== Mat2a, S-adenosylmethionine synthase isoform type-2, Mus musculus (entries 1 to 236 of 472) ==

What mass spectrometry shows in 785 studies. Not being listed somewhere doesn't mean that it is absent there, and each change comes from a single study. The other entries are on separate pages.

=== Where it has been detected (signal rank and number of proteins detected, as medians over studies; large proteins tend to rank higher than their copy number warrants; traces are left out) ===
  bone marrow inflammatory monocytes [no. 280 of 6700 (1 study)]
  CGR8 cells [no. 290 of 6000 (1 study)]
  head [no. 310 of 5800 (1 study)]
  activated CD4+ T cells [no. 300 of 4600 (2 studies, 260 to 350)]
  T-cell blasts [no. 290 of 4100 (1 study)]
  spinal cord neural stem cells [no. 340 of 5400 (1 study)]
  gastruloids [no. 330 of 5000 (1 study)]
  pluripotent stem cells [no. 400 of 7000 (1 study)]
  N9 microglia [no. 380 of 6300 (1 study)]
  blood progenitor cells [no. 440 of 8300 (1 study)]
  neuroblastoma tumor [no. 440 of 8200 (2 studies, 290 to 600)]
  pancreatic epithelial cells [no. 380 of 5400 (1 study)]
  Hoxb8 progenitor cells [no. 360 of 4800 (1 study)]
  embryonic stem cells [no. 370 of 5000 (25 studies, middle half 290 to 580)]
  activated B cells [no. 460 of 7800 (2 studies, 400 to 520)]
  somites [no. 460 of 7500 (1 study)]
  anterior presomitic mesoderm [no. 500 of 7500 (1 study)]
  Ba/F3 cells [no. 410 of 4900 (3 studies, 290 to 460)]
  preCFU-E bone marrow progenitors [no. 390 of 4400 (1 study)]
  lung adenocarcinoma cells [no. 430 of 5500 (1 study)]
  morula [no. 290 of 2400 (4 studies, 190 to 380)]
  posterior presomitic mesoderm [no. 510 of 7400 (1 study)]
  CD8+ T cells [no. 480 of 6500 (15 studies, middle half 390 to 580)]
  NSC-34 cells [no. 480 of 6300 (1 study)]
  mini-oocytes [no. 480 of 6000 (1 study)]
  retinal progenitor cells [no. 430 of 4700 (1 study)]
  small cell lung cancer cells [no. 480 of 5700 (1 study)]
  AML cells [no. 480 of 5600 (1 study)]
  Hoxb8-FL cells [no. 340 of 2600 (1 study)]
  midbrain [no. 480 of 5100 (1 study)]
  pancreatic cancer cells [no. 580 of 7100 (1 study)]
  BV-2 cells [no. 540 of 6000 (5 studies, 260 to 730)]
  cytotoxic T cells [no. 570 of 6600 (5 studies, 460 to 720)]
  large intestine [no. 610 of 7300 (1 study)]
  neural stem cells [no. 450 of 4000 (3 studies, 290 to 840)]
  cortical cultures (Mus musculus with Human alphaherpesvirus 1) [no. 460 of 4100 (1 study)]
  spermatocytes [no. 620 of 7000 (1 study)]
  skin fibroblasts [no. 550 of 5400 (1 study)]
  liver sinusoidal endothelial cells [no. 600 of 6500 (1 study)]
  blastocyst [no. 500 of 4200 (5 studies, 330 to 640)]
  Neuro-2a cells [no. 560 of 5200 (4 studies, 260 to 1000)]
  spinal cord macrophages [no. 710 of 8400 (1 study)]
  natural killer cells [no. 530 of 4600 (2 studies, 500 to 560)]
  forebrain excitatory neurons [no. 540 of 4700 (1 study)]
  lineage-negative bone marrow cells [no. 500 of 4000 (1 study)]
  pancreatic cancer organoids [no. 580 of 5100 (1 study)]
  Hepa 1-6 cells [no. 640 of 6100 (2 studies, 430 to 860)]
  B16-F10 cells [no. 710 of 7400 (1 study)]
  BMA3.1A7 cells [no. 620 of 5500 (1 study)]
  MH22a cells [no. 660 of 6300 (1 study)]
  AML12 cells [no. 540 of 4100 (3 studies, 410 to 580)]
  lymph node T cells [no. 710 of 7000 (1 study)]
  hematopoietic progenitor cells [no. 700 of 6600 (1 study)]
  thymus [no. 760 of 7800 (3 studies, 490 to 760)]
  preMegE bone marrow progenitors [no. 560 of 4200 (1 study)]
  bone marrow pro/pre-B cells [no. 560 of 4200 (1 study)]
  NCU10K cells [no. 520 of 3600 (1 study)]
  glomeruli [no. 860 of 9700 (1 study)]
  fetal liver HSPCs [no. 550 of 3800 (1 study)]
  MutuDC cells [no. 720 of 6400 (1 study)]
  tail tendon [no. 430 of 2300 (1 study)]
  NIH-3T3 cells [no. 600 of 4600 (8 studies, middle half 350 to 810)]
  MPC3 cells [no. 450 of 2500 (1 study)]
  gonadal adipose tissue [no. 720 of 6400 (1 study)]
  E0771 cells [no. 700 of 6000 (1 study)]
  neocortex [no. 650 of 5100 (1 study)]
  cortical cultures [no. 590 of 4200 (1 study)]
  intestinal organoids [no. 620 of 4600 (3 studies, 550 to 910)]
  IMG microglial cells [no. 810 of 7700 (2 studies, 680 to 940)]
  CD4+ T cells [no. 720 of 6100 (9 studies, middle half 700 to 760)]
  pre-B cells [no. 500 of 3000 (2 studies, 340 to 670)]
  spleen T cells [no. 530 of 3300 (1 study)]
  naive CD8+ T cells [no. 640 of 4700 (2 studies, 590 to 680)]
  ovary [no. 770 of 6900 (2 studies, 720 to 820)]
  nucleus pulposus [no. 620 of 4300 (1 study)]
  lung tumor-derived cells [no. 400 of 1800 (1 study)]
  J774A.1 cells [no. 730 of 5900 (1 study)]
  peripheral nerve [no. 520 of 2900 (1 study)]
  spleen B cells [no. 750 of 5900 (2 studies, 680 to 820)]
  marginal zone B cells [no. 680 of 4900 (1 study)]
  splenic marginal zone B cells [no. 680 of 4900 (1 study)]
  immortalized macrophages [no. 590 of 3400 (2 studies, 430 to 750)]
  spinal cord stem cell cultures [no. 710 of 4900 (1 study)]
  leukemia stem cells [no. 790 of 6100 (2 studies, 620 to 960)]
  spleen [no. 810 of 6300 (12 studies, middle half 660 to 940)]
  Th17 cells [no. 690 of 4600 (2 studies, 510 to 870)]
  naive CD4+ T cells [no. 600 of 3500 (4 studies, 480 to 670)]
  LSK hematopoietic stem and progenitor cells [no. 400 of 1500 (1 study)]
  C2C12 myoblasts [no. 430 of 1700 (1 study)]
  cardiac outflow tract [no. 830 of 6200 (1 study)]
  jejunum [no. 780 of 5400 (3 studies, 510 to 1300)]
  T cells [no. 750 of 5100 (4 studies, 550 to 1100)]
  KPK cells [no. 640 of 3700 (1 study)]
  subcutaneous white adipose tissue [no. 820 of 6100 (3 studies, 760 to 1300)]
  adipose tissue [no. 850 of 6500 (1 study)]
  primary myoblasts [no. 750 of 5000 (2 studies, 630 to 880)]
  tenocytes [no. 840 of 6200 (1 study)]
  8-cell embryo [no. 460 of 1900 (4 studies, 390 to 720)]
  pancreas [no. 890 of 7000 (3 studies, 550 to 950)]
  colon (Mus musculus with Citrobacter rodentium) [no. 740 of 4700 (1 study)]
  cortical astrocytes [no. 690 of 3900 (2 studies, 450 to 920)]
  proximal colon [no. 860 of 5900 (1 study)]
  CLU177 cells [no. 710 of 4100 (1 study)]
  Pfa1 cells [no. 710 of 4100 (1 study)]
  kidney medullary cells [no. 720 of 4200 (1 study)]
  microglia [no. 840 of 5600 (10 studies, middle half 540 to 1300)]
  muscle stem cells [no. 860 of 5900 (2 studies, 520 to 1200)]
  subcutaneous adipose tissue [no. 890 of 6200 (2 studies, 760 to 1000)]
  spermatogonia [no. 870 of 5900 (2 studies, 730 to 1000)]
  cultured microglia [no. 950 of 7000 (1 study)]
  C2C12 cells [no. 900 of 6100 (2 studies, 600 to 1200)]
  bone marrow [no. 770 of 4400 (4 studies, 720 to 950)]
  TtT/GF cells [no. 520 of 2000 (1 study)]
  muscle satellite cells [no. 600 of 2700 (1 study)]
  MEF cells [no. 840 of 5100 (1 study)]
  intestinal epithelial cells [no. 1000 of 7300 (1 study)]
  distal colon [no. 910 of 6000 (1 study)]
  B16 cells [no. 890 of 5600 (1 study)]
  immortalized bone marrow-derived macrophages [no. 790 of 4400 (5 studies, 320 to 950)]
  peritoneal mast cells [no. 820 of 4700 (1 study)]
  embryonic fibroblasts [no. 830 of 4800 (26 studies, middle half 530 to 950)]
  induced regulatory T cells [no. 740 of 3800 (1 study)]
  visceral adipose tissue [no. 960 of 6300 (2 studies, 840 to 1100)]
  pericytes [no. 850 of 5000 (1 study)]
  iKras PDAC cells [no. 860 of 5100 (1 study)]
  Pfa1 embryonic fibroblasts [no. 640 of 2800 (1 study)]
  stomach [no. 1100 of 7700 (3 studies, 980 to 1100)]
  RAW264.7 cells [no. 860 of 4900 (5 studies, 790 to 1100)]
  macrophages [no. 910 of 5500 (2 studies, 800 to 1000)]
  kidney [no. 880 of 5100 (27 studies, middle half 820 to 1100)]
  γδT17 cells [no. 960 of 6100 (1 study)]
  Paneth cells (Mus musculus with Salmonella enterica) [no. 840 of 4600 (1 study)]
  LM3 cells [no. 940 of 5800 (1 study)]
  RAW264.7 cells (Mus musculus with Streptococcus suis) [no. 660 of 2800 (1 study)]
  cecum [no. 810 of 4200 (1 study)]
  peritoneal macrophages [no. 1000 of 6800 (1 study)]
  mIMCD-3 cells [no. 890 of 5100 (2 studies, 850 to 920)]
  embryo [no. 920 of 5400 (2 studies, 380 to 1500)]
  Paneth cells [no. 840 of 4600 (1 study)]
  testis [no. 930 of 5500 (8 studies, middle half 640 to 1100)]
  embryonic cerebral cortex [no. 990 of 6200 (2 studies, 970 to 1000)]
  LLC cells [no. 940 of 5500 (1 study)]
  fibroblasts [no. 1000 of 6400 (2 studies, 860 to 1200)]
  lung tumor [no. 900 of 5000 (2 studies, 780 to 1000)]
  blood myeloid cells [no. 990 of 6000 (1 study)]
  rectus femoris muscle [no. 670 of 2700 (1 study)]
  Th2 cells [no. 1100 of 7200 (2 studies, 590 to 1600)]
  inhibitory forebrain neurons [no. 800 of 3800 (1 study)]
  colonic mucus [no. 510 of 1500 (1 study)]
  small intestine [no. 1000 of 6000 (2 studies, 680 to 1400)]
  hippocampal neurons [no. 1100 of 7300 (2 studies, 1000 to 1200)]
  Hoxb8-derived macrophages [no. 950 of 5100 (2 studies, 920 to 970)]
  thoracic aorta [no. 1200 of 7900 (1 study)]
  gonadal white adipocytes [no. 1200 of 7600 (1 study)]
  mast cells [no. 1100 of 6600 (1 study)]
  splenic red pulp macrophages [no. 1100 of 6400 (1 study)]
  ventral tegmental area [no. 760 of 3200 (1 study)]
  cone photoreceptors [no. 460 of 1100 (1 study)]
  cortical thymic epithelial cells [no. 740 of 2900 (1 study)]
  frontal cortex [no. 1000 of 5400 (2 studies, 870 to 1200)]
  neural progenitor cells [no. 670 of 2400 (3 studies, 490 to 720)]
  cancer-associated fibroblasts [no. 1000 of 5500 (1 study)]
  podocytes [no. 1000 of 5500 (2 studies, 900 to 1200)]
  striatum [no. 980 of 4900 (10 studies, middle half 920 to 1200)]
  thalamus [no. 1000 of 5200 (2 studies, 870 to 1200)]
  olfactory bulb [no. 860 of 3600 (3 studies, 840 to 1700)]
  B cells [no. 1100 of 6000 (3 studies, 840 to 1600)]
  activated T cells [no. 690 of 2300 (1 study)]
  colon crypt stem cells [no. 580 of 1600 (1 study)]
  lung [no. 1100 of 5700 (18 studies, middle half 1000 to 1400)]
  hepatoma cells [no. 1300 of 8600 (1 study)]
  mixed forebrain culture [no. 840 of 3300 (1 study)]
  colon [no. 840 of 3300 (12 studies, middle half 670 to 950)]
  neural retina [no. 1200 of 6200 (2 studies, 1000 to 1300)]
  submandibular gland [no. 910 of 3900 (1 study)]
  hepatocytes [no. 1200 of 6600 (3 studies, 840 to 1300)]
  late 2-cell embryo [no. 1100 of 5200 (2 studies, 940 to 1200)]
  sublingual gland [no. 940 of 3900 (1 study)]
  skeletal muscle [no. 890 of 3500 (14 studies, middle half 700 to 1100)]
  colon epithelial cells [no. 1000 of 4700 (5 studies, 700 to 1800)]
  cardiac endothelial cells [no. 700 of 2100 (1 study)]
  dorsal root ganglion [no. 1400 of 7900 (3 studies, 1100 to 1800)]
  preosteoclasts [no. 1100 of 5600 (1 study)]
  bEnd.3 cells [no. 1100 of 5300 (2 studies, 900 to 1300)]
  muscle [no. 910 of 3500 (2 studies, 650 to 1200)]
  ML-1 cells [no. 1300 of 7000 (1 study)]
  astrocytes [no. 1300 of 6800 (2 studies, 1000 to 1500)]
  cortical neurons [no. 1100 of 4900 (9 studies, middle half 820 to 1500)]
  peritoneal exudate cells [no. 1100 of 4700 (1 study)]
  granulosa cells [no. 880 of 3200 (1 study)]
  dorsal root ganglion macrophages [no. 670 of 1900 (1 study)]
  renal proximal tubule cells [no. 710 of 2000 (1 study)]
  cortex [no. 910 of 3400 (4 studies, 590 to 1300)]
  mammary tumor cells [no. 820 of 2800 (2 studies, 470 to 1200)]
  dentate gyrus granule cell layer [no. 960 of 3700 (1 study)]
  suprachiasmatic nucleus [no. 610 of 1500 (1 study)]
  spinal cord [no. 900 of 3300 (5 studies, 770 to 1200)]
  epididymal white adipose tissue [no. 1100 of 4800 (5 studies, 720 to 1200)]
  hematopoietic stem cells [no. 620 of 1500 (3 studies, 450 to 970)]
  heart left ventricle [no. 1000 of 4200 (5 studies, 990 to 1400)]
  diaphragm [no. 1300 of 6100 (1 study)]
  colon absorptive progenitor cells [no. 650 of 1600 (1 study)]
  sciatic nerve [no. 1200 of 5500 (6 studies, 510 to 1900)]
  hepatocellular carcinoma tumor [no. 540 of 1100 (1 study)]
  bone marrow-derived dendritic cells [no. 870 of 2900 (2 studies, 810 to 930)]
  activated splenocytes [no. 1200 of 5000 (1 study)]
  colon epithelium (Mus musculus with Citrobacter rodentium) [no. 1300 of 6300 (1 study)]
  ileum [no. 1000 of 3800 (2 studies, 730 to 1300)]
  osteoclasts [no. 950 of 3400 (1 study)]
  prefrontal cortex [no. 1200 of 5600 (4 studies, 950 to 1600)]
  colon enterocytes [no. 640 of 1500 (1 study)]
  embryo head [no. 1400 of 7400 (1 study)]
  bone marrow-derived macrophages [no. 1100 of 4300 (12 studies, middle half 910 to 1200)]
  oocytes [no. 880 of 2800 (6 studies, 390 to 1200)]
  bone marrow-derived dendritic cells (Mus musculus with Murine coronavirus) [no. 840 of 2600 (1 study)]
  cerebral cortex [no. 1100 of 4500 (15 studies, middle half 820 to 1400)]
  left atrium [no. 1200 of 5300 (2 studies)]
  brown adipose tissue [no. 1100 of 4500 (10 studies, middle half 1000 to 1400)]
  brainstem [no. 1200 of 5000 (2 studies, 1100 to 1200)]
  blood basophils [no. 1000 of 3700 (1 study)]
  Y1 cells [no. 1000 of 3400 (1 study)]
  nucleus accumbens [no. 750 of 1900 (3 studies, 620 to 810)]
  hippocampus [no. 1100 of 4300 (41 studies, middle half 970 to 1400)]
  alveolar macrophages [no. 1100 of 4000 (1 study)]
  GT1-7 cells [no. 1100 of 3700 (1 study)]
  forearm bone [no. 1400 of 6400 (1 study)]
  cerebellum [no. 1100 of 3600 (11 studies, middle half 950 to 1200)]
  prostate [no. 980 of 3100 (2 studies, 820 to 1100)]
  tendon [no. 1100 of 3600 (1 study)]
  back skin dermis [no. 770 of 1900 (1 study)]
  dentate gyrus [no. 1100 of 3800 (2 studies, 1000 to 1200)]
  reprogrammed hepatocytes [no. 1100 of 3800 (1 study)]
  hippocampal CA pyramidal cell layer [no. 1100 of 3800 (1 study)]
  bone marrow neutrophils [no. 1100 of 3700 (4 studies, 310 to 1200)]
  late 1-cell embryo [no. 1300 of 5200 (2 studies, 1200 to 1400)]
  bone marrow stromal cells [no. 520 of 800 (1 study)]